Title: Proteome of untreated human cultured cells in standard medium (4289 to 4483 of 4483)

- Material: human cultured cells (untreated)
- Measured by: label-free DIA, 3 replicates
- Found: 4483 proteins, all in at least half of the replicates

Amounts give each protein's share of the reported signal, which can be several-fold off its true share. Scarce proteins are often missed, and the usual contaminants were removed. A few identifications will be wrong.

INTS4: 8.9 ppm; SLC12A9: 8.9 ppm; TJP1: 8.9 ppm; DDX10: 8.9 ppm; BCOR: 8.9 ppm; USP34: 8.8 ppm; STAU2: 8.8 ppm; HDAC3: 8.8 ppm; PUDP: 8.8 ppm; ATG2A: 8.7 ppm; CEP85: 8.7 ppm; OSBPL6: 8.7 ppm; LPGAT1: 8.7 ppm; PEX5: 8.7 ppm; MDC1: 8.6 ppm; CNOT6L: 8.6 ppm.
ATP2C1: 8.5 ppm; CCDC88A: 8.5 ppm; LRSAM1: 8.5 ppm; USP1: 8.5 ppm; SPINDOC: 8.5 ppm; ARHGAP35: 8.5 ppm; COIL: 8.5 ppm; MLLT1: 8.4 ppm; NUS1: 8.4 ppm; ERCC4: 8.4 ppm; TUBGCP6: 8.4 ppm; CRTC2: 8.4 ppm; IQSEC1: 8.4 ppm; LANCL2: 8.4 ppm; BBX: 8.3 ppm; RB1: 8.3 ppm.
RAD51C: 8.3 ppm; UBR1: 8.3 ppm; SASS6: 8.3 ppm; HDAC6: 8.2 ppm; THG1L: 8.2 ppm; CD276: 8.2 ppm; RCHY1: 8.2 ppm; DOCK1: 8.2 ppm; RIPOR1: 8.2 ppm; FOCAD: 8.2 ppm; IMPACT: 8.1 ppm; EIF1B: 8.1 ppm; B3GLCT: 8.1 ppm; RPS6KA1: 8.1 ppm; NCOA3: 8 ppm; RING1: 7.9 ppm.
WBP4: 7.9 ppm; BORCS6: 7.9 ppm; ACTR1B: 7.8 ppm; ATXN3: 7.8 ppm; PRR12: 7.8 ppm; FSTL1: 7.8 ppm; DUS1L: 7.7 ppm; VIRMA: 7.7 ppm; ZNF316: 7.7 ppm; NEDD4L: 7.7 ppm; LENG1: 7.7 ppm; TMED8: 7.7 ppm; ABL2: 7.6 ppm; LENG8: 7.6 ppm; KIF1A: 7.5 ppm; MTMR14: 7.5 ppm.
PJA2: 7.5 ppm; RPL7L1: 7.5 ppm; SMARCA1: 7.5 ppm; TARBP2: 7.4 ppm; JMJD4: 7.4 ppm; BCAR1: 7.3 ppm; CARMIL1: 7.3 ppm; DENND6A: 7.3 ppm; EPB41L5: 7.2 ppm; STAT5B: 7.2 ppm; SKA3: 7.2 ppm; OSBPL3: 7.1 ppm; RPS6KB2: 7 ppm; NFX1: 7 ppm; APTX: 7 ppm; TAF7: 7 ppm.
TRMT13: 6.9 ppm; NR2F6: 6.9 ppm; HEATR5A: 6.9 ppm; TANGO6: 6.8 ppm; TRAPPC11: 6.8 ppm; RFX5: 6.8 ppm; CSTF2T: 6.7 ppm; INSR: 6.6 ppm; METTL15: 6.6 ppm; ABCB6: 6.6 ppm; RALGAPA1: 6.6 ppm; EPHA2: 6.6 ppm; NDOR1: 6.6 ppm; SARM1: 6.5 ppm; ABHD16A: 6.5 ppm; NUMA1: 6.4 ppm.
ACTR6: 6.4 ppm; TBC1D10A: 6.4 ppm; LRCH2: 6.4 ppm; GTF2H4: 6.4 ppm; TYW1: 6.4 ppm; IFT56: 6.4 ppm; LZTR1: 6.4 ppm; ZNF787: 6.4 ppm; BRD8: 6.3 ppm; RPRD2: 6.3 ppm; SALL2: 6.3 ppm; ZBTB21: 6.3 ppm; PMF1: 6.2 ppm; MAPK8: 6.2 ppm; SNX24: 6.1 ppm; IFT172: 6 ppm.
SKA1: 6 ppm; WWP2: 6 ppm; NUDT15: 5.9 ppm; TRMT10A: 5.9 ppm; KCTD5: 5.9 ppm; DENND4C: 5.9 ppm; OBI1: 5.9 ppm; HABP4: 5.9 ppm; DNAH6: 5.8 ppm; DCP1B: 5.7 ppm; KIAA0319L: 5.7 ppm; ATG13: 5.6 ppm; TAF1/TAF1L: 5.6 ppm; SACS: 5.5 ppm; KIF23: 5.4 ppm; GUCY1B1: 5.4 ppm.
NMT2: 5.4 ppm; ZFYVE27: 5.4 ppm; ZNF771: 5.4 ppm; HIRA: 5.4 ppm; FRYL: 5.4 ppm; CHD6: 5.3 ppm; DTNBP1: 5.3 ppm; PPP1R12C: 5.2 ppm; ACBD5: 5.2 ppm; POMK: 5.2 ppm; MEN1: 5.1 ppm; SLC35E1: 5.1 ppm; FAM107B: 5.1 ppm; HUS1: 5.1 ppm; NMNAT1: 5.1 ppm; TGS1: 5 ppm.
HEATR5B: 4.9 ppm; KDM8: 4.9 ppm; TUBGCP4: 4.9 ppm; UTP15: 4.8 ppm; ZCRB1: 4.8 ppm; PIK3C2A: 4.7 ppm; OTUD7B: 4.7 ppm; FBXL18: 4.7 ppm; SDHAF2: 4.7 ppm; REPIN1: 4.6 ppm; C3orf38: 4.6 ppm; Rap guanine nucleotide exchange factor 6 (E9PCH4): 4.5 ppm; IFRD1: 4.4 ppm; MAN1B1: 4.4 ppm; KIFAP3: 4.4 ppm; ERCC1: 4.3 ppm.
PPP4R3B: 4.3 ppm; IGSF3: 4.3 ppm; CUL7: 4.3 ppm; SUDS3: 4.2 ppm; PPP1R11: 4.1 ppm; AKAP11: 4 ppm; NFRKB: 4 ppm; HERC1: 3.9 ppm; LRRC1: 3.9 ppm; NCOR1: 3.8 ppm; KDELR1: 3.8 ppm; ZNF48: 3.8 ppm; KDM4B: 3.8 ppm; SPIN1: 3.7 ppm; SLC43A1: 3.6 ppm; ARHGEF12: 3.5 ppm.
PAN2: 3.5 ppm; TRIO: 3.5 ppm; SMG7: 3.4 ppm; DOCK6: 3.3 ppm; WDR81: 3.2 ppm; SNX30: 2.9 ppm; CEP350: 2.9 ppm; ANGEL2: 2.7 ppm; ZSWIM8: 2.6 ppm; FOXO3: 2.5 ppm; RUSF1: 2.5 ppm; CNNM4: 2.5 ppm; PAXIP1: 2.5 ppm; UTP3: 2.1 ppm; ATM: 2 ppm; CHSY1: 1.8 ppm.
MYO1D: 1.3 ppm; CACUL1: 1.2 ppm; JUN: 1.1 ppm.